== biotin synthase (BIO2) in Candida albicans [A0A1D8PS33] ==

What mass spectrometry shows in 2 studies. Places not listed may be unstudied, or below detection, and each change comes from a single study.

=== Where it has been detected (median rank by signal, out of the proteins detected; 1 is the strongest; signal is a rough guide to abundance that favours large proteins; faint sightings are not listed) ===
* cultured cells | no. 500 of 3300 (1 study)
* bone marrow-derived macrophages (Mus musculus with Candida albicans) | no. 3500 of 9300 (1 study)

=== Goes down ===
* Lee medium vs YNB minimal medium — Candida albicans SC5314 cells — 3.3× (n=4)
* Spider medium vs YNB minimal medium — Candida albicans SC5314 cells — 3.4× (n=4)